Title: Mus musculus Corin – Atrial natriuretic peptide-converting enzyme

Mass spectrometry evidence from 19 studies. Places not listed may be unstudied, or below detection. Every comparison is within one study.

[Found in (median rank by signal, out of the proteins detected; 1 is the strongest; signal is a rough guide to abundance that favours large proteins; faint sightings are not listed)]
• urine — no. 430 of 2000 (1 study)
• astrocytes — no. 1600 of 6100 (1 study)
• left atrium — no. 1900 of 5300 (2 studies, 1100 to 2700)
• right atrium — no. 2000 of 5500 (2 studies, 1300 to 2700)
• heart — no. 2500 of 5500 (5 studies, 2100 to 3400)
• heart left ventricle — no. 2700 of 5100 (2 studies, 2600 to 2900)
• left ventricle — no. 2900 of 5100 (2 studies, 2400 to 3300)
• right ventricle — no. 2900 of 4900 (3 studies, 2000 to 3100)
• cardiomyocytes — no. 3200 of 5800 (2 studies, 2800 to 3700)
• testis — no. 3600 of 7200 (2 studies, 3600 to 3700)
• microglia — no. 3400 of 6300 (1 study)
• embryonic fibroblasts — no. 4500 of 6700 (1 study)

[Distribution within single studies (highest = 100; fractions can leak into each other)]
• left atrium 100, right atrium 82, right ventricle 32, left ventricle 21

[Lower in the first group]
• right ventricle of mice | Pkp2 conditional knockout vs control | 1.3× (n=5)
• 24 h urine collections from adult LRP2(fl/fl);apoE-Cre mice | proximal tubule megalin deletion vs Cre-negative control, before cardiac arrest and CPR | 4.1× (n=2)

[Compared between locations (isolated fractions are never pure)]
• heart tissue of mice | left atrium vs left ventricle | 4.8× higher (n=3)
• heart tissue of mice | right atrium vs right ventricle | 2.5× higher (n=3)